**THBS3 thrombospondin 3 in Sus scrofa**

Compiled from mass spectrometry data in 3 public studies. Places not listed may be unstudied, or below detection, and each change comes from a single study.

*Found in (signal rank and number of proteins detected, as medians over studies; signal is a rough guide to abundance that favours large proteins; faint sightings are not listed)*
• articular cartilage — no. 150 of 520 (1 study)
• pituitary gland — no. 1700 of 6400 (1 study)
• longissimus dorsi muscle — no. 1900 of 5100 (1 study)